## Eci3 Enoyl-CoA delta isomerase 3, peroxisomal in Mus musculus [Q78JN3]

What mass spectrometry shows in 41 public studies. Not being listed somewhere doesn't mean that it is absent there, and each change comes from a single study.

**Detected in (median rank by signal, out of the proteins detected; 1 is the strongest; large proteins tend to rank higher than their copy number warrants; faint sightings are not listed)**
- frontal cortex | #180 of 4200 (1 study)
- kidney tubules | #530 of 6100 (2 studies, 440 to 630)
- kidney | #670 of 4600 (24 studies, middle half 440 to 850)
- kidney cortex | #490 of 1700 (1 study)
- glomerulus | #2300 of 4100 (2 studies, 2000 to 2600)
- kidney glomerulus | #3400 of 8800 (1 study)
- small cell lung cancer cells | #3200 of 5700 (1 study)
- testis | #3100 of 5200 (1 study)
- intestine | #4000 of 8000 (1 study)
- mammary xenograft tumor (Homo sapiens with Mus musculus) | #4500 of 8100 (1 study)
- small intestine | #4200 of 6900 (1 study)
- gonadal adipose tissue | #4300 of 6400 (1 study)

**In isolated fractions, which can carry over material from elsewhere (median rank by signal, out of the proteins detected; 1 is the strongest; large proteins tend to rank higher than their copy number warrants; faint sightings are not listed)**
- kidney, mitochondria | #380 of 1600 (1 study)
- kidney, nuclear extract | #900 of 7200 (1 study)

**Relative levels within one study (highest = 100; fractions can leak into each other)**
- kidney 100, brain 7, liver 2
- kidney 100
- kidney 100, brain 13, liver 11
- kidney 100, gonadal adipose tissue 10, subcutaneous white adipose tissue 8, small intestine 5

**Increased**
- brown adipose tissue of mice; 12 weeks high-fat diet vs chow diet, in wild type: 1.5× (n=4)
- kidney of C57BL/6J mice; 4 weeks vs 1 week of age: 9.9× (n=10)

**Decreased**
- EpCAM+ colonic epithelial cells sorted from distal colon of C57BL/6 mice; wild-type C. rodentium-attached cells (6 dpi) vs uninfected: 2.1× (n=3)
- EpCAM+ colonic epithelial cells sorted from distal colon of C57BL/6 mice; CRM12 C. rodentium-attached cells (6 dpi) vs uninfected: 1.6× (n=3)
- kidney of adult mice; unilateral ureteral obstruction vs sham operation: 59× (n=5)
- kidney of mice with hepatocyte-specific Uox deletion and control mice; liver-specific Uox knockout vs control: 1.7× (n=6)

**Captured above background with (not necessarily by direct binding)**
- streptavidin pull-downs of APEX2-biotinylated proteins from the striatum of adult mice with Anxa1-Cre-targeted dopamine axons; Anxa1-Cre APEX2 pull-down vs Cre-negative control, Lrrk2 G2019S vehicle: 25× (n=3)
- streptavidin pull-downs of APEX2-biotinylated proteins from the substantia nigra pars compacta of adult mice with Anxa1-Cre-targeted dopamine neurons; Anxa1-Cre APEX2 pull-down vs Cre-negative control, Lrrk2 G2019S vehicle: 8.8× (n=3)

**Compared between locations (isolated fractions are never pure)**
- Mus musculus; kidney vs brain: 15× higher (n=2)
- Mus musculus; kidney vs brain: 7.8× higher (n=2)
- Mus musculus nuclear extract; kidney vs liver, ZT7: quantified only in Kidney ZT7 (n=3)
- Mus musculus; lung vs kidney: quantified only in kidney (n=3)